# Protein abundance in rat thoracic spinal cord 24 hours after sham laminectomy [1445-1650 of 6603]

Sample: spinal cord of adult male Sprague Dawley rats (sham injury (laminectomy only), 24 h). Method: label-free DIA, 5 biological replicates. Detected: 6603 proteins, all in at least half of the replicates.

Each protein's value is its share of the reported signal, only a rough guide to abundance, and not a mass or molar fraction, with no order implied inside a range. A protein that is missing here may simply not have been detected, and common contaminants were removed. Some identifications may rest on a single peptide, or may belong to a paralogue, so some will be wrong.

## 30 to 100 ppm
Gene,Accession
Aacs,Q9JMI1
AC098459.1,A0A8I6ASS6
Acbd5,A0FKI7
Aco1,Q63270
Acsl1,P18163
Acy1a,Q6AYS7
Afg3l2,F1LN92
Aldh1b1,Q66HF8
Anxa1,P07150
Anxa7,Q6IRJ7
App,P08592
Arf4,P61751
Arf6,P62332
Armc1,B0BN83
Armc6,B2RYL4
Asap1,Q1AAU6
Atad1,Q505J9
Atp6ap1,O54715
Atp6v1f,P50408
Atp6v1g2,Q8R2H0
Atxn2,A0A8I6ATU9
Bbs1,D4A4U2
Bdh1,P29147
Blvrb,A0A8I6AHQ8
Brsk1,B2DD29
Bzw1,Q6P7P5
C19h1orf198,D3ZY47
Cacna2d1,P54290
Camk1d,A0A8I6AUH0
Caskin2,D4A9T0
Ccdc93,Q5BJT7
Cept1,Q6AXM5
Cers2,G3V8V4
Chl1,M0RC17
Chp1,P61023
Cisd2,D4AAE9
Ckm,P00564
Clasp1,F1LNQ9
Cmtm5,D3ZQ46
Cnn3,P37397
Cntn2,P22063
Cntnap2,A0A8I6GH02
Comtd1,D3ZM21
Coq5,Q4G064
Cp,P13635
Cpm,D4A9Q5
Cpne1,D4A1R8
Cul1,A0A8I5Y0H0
Cul3,B5DF89
Cyb5a,P00173
D2hgdh,P84850
Ddx3x,D4ADE8
Ddx6,D3ZD73
Dennd10,F1LNS2
Dkc1,P40615
Dock11,F1LQ91
Dst,A0A8I5ZQD4
Dync1i2,Q62871
Dynlt3,F7FAB7
Ednrb,P21451
Eif2s3y,C9WPN6
Eif3a,Q1JU68
Elob,P62870
Eprs1,A0A8I6GJ92
Ergic2,A0A0G2JYN4
Erlin1,B1WBY7
Ermp1,Q6UPR8
Esyt1,Q9Z1X1
Exoc7,O54922
Fdps,P05369
Fermt2,A0A8I5ZZ14
Fnbp1,Q8R511
Gk,Q63060
Gla,D3ZJF9
Glod4,Q5I0D1
Gnb5,P62882
Gng3,G3V8K2
Gps1,P97834
Gpsm1,Q9R080
Grsf1,A0A8I6G4I5
Gspt1,Q6AYD5
H1-4,P15865
Hapln1,P03994
Hmgb1,P63159
Hpcal1,P62749
Hspg2,A0A8I6ASH2
Hyou1,Q63617
Iars1,F1LS86
Ipo5,D4A781
Kdsr,A0A8I6AMK1
Khsrp,Q99PF5
Kidins220,Q9EQG6
Kifbp,Q4G074
L2hgdh,D3ZVS2
Llgl1,Q8K4K5
LOC120094308,A0A8I6APG8
Lonp1,Q924S5
Lrrc59,Q5RJR8
Map7d2,D4A4L4
Mars1,D3Z941
Mkrn2,Q5XI23
Mpst,P97532
Mrpl12,D3ZXF9
Mrps22,Q0D2L2
Mrps28,A0A8I6AH21
Mt-nd4,P05508
Mtap,A0A0G2K583
Mtarc2,O88994
Mtx2,Q5U1Z9
Nbas,F1M0U5
Ndufaf1,F1LWG4
Necap1,P69682
Negr1,Q9Z0J8
Nf1,P97526
Nid2,B5DFC9
Nit1,Q7TQ94
Nutf2,P61972
Ostc,B0K025
Oxr1,Q4V8B0
Parva,Q9HB97
Pccb,P07633
Pde12,Q6AXQ5
Pdxp,Q8VD52
Pelo,Q5XIP1
Pfdn1,D3ZX38
Pfdn2,B0BN18
Pgp,D3ZDK7
Phf24,A0A8I6GMB9
Pi4k2a,Q99M64
Plpp3,P97544
Pnpla8,D3ZRC4
Ppid,Q6DGG0
Ppp3cb,P20651
Ppp4c,Q5BJ92
Prex2,A0A0G2KA11
Prkar2a,P12368
Prkcg,P63319
Prune1,Q6AYG3
Psma2,P17220
Psmb2,P40307
Psmb4,P34067
Psmb6,P28073
Psmd14,Q4V8E2
Psmd3,A6HIT6
Ptgr2,Q5BK81
Ptprd,A0A8I6A1V1
Qki,Q91XU1
Rab3c,P62824
Rab4a,P05714
Rab6b,A0A0G2JT78
Rap2a,A0A0G2JTW1
Rcn2,Q62703
Rpl10-ps14,A0A8I5ZQF6
Rpl13,P41123
Rpl15,P61314
Rpl27,P61354
Rps8,P62243
Rtn4ip1,A6K6W3
Ruvbl1,P60123
S100a4,P05942
Sbds,Q5RK30
Scai,A0A8I6GB80
Sez6l,D4AD89
Sfxn1,Q63965
Slc16a1,P53987
Slc22a17,Q9P290
Slc25a10,O89035
Slc7a14,D3ZSU3
Slc8a1,Q01728
Sos1,D4A3T0
Stk38l,A4GW50
Stx12,G3V7P1
Stx7,O70257
Susd2,A0A0G2K0Q8
Synm,G3V9G5
Tcp11l1,A0A0G2K6F1
Thtpa,Q8CGV7
Tln2,A0A8I5Y6H9
Tmem33,Q9Z142
Tmem35a,Q6JAM9
Tmem65,A0A8I6AVM0
Tnxb,A0A8I6AJ44
Tomm34,Q3KRD5
Trappc3,Q5U1Z2
Trim3,O70277
Trim36,F1LY63
Trio,F1M0Z1
Trpm3,A0A8I5ZWW2
Tsnax,Q9JHB5
Ttc39b,D3ZC96
Txnrd1,O89049
Uap1,D3ZF39
Ube3c,D3ZHB7
Uqcc2,B5DFN3
Vldlr,P98166
Vps11,D3ZTB4
Vps4a,Q793F9
Vps4b,A0A8I6GH80
Vps51,F1M4I4
Vps53,D3ZPE5
Vps8,A0A8I6AEY8
Wbp2,Q8R478
Wdfy1,A0A0G2K3L8
Wdr54,D3ZX63
Xrcc5,G3V817
Yars1,Q4KM49